I79_015603 – Gelsolin, Cricetulus griseus [G3HX84]

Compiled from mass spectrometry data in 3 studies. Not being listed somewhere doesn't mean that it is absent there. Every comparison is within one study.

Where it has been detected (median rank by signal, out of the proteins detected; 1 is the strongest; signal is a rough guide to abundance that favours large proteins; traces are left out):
CHO-K1GS cells	rank 2900 of 4700 (1 study)
CHO-K1 cells	rank 2900 of 4400 (3 studies, 1100 to 3700)

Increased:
ArtB subunit (7.25 µg/ml, 4 h) vs buffer — Chinese hamster ovary CHO-K1 cells — 1.8-fold (n=4)